== LOC724811 – kynurenine--oxoglutarate transaminase in Apis mellifera ==

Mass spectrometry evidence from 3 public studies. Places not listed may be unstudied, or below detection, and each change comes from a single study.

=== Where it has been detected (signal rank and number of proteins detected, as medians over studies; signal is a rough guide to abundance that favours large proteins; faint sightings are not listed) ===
* venom — rank 92 of 450 (1 study)
* whole body — rank 210 of 1700 (1 study)
* sperm — rank 400 of 3400 (1 study)